Title: Pseudomonas putida Electron transfer flavoprotein subunit beta (etfB)

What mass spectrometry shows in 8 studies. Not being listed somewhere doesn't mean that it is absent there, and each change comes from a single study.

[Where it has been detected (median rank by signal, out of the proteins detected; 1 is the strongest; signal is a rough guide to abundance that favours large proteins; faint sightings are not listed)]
  cultured cells	#120 of 2100 (8 studies, middle half 90 to 130)

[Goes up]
  isoprenol vs no isoprenol [Pseudomonas putida KT2440 strain HGL0640 cultured in M9 glucose medium]: 1.8x (n=3)
  CRISPRi PP_0812+PP_0815+PP_2136 vs control strain [Pseudomonas putida KT2440 CRISPRi strains engineered for isoprenol production]: 1.5x (n=3)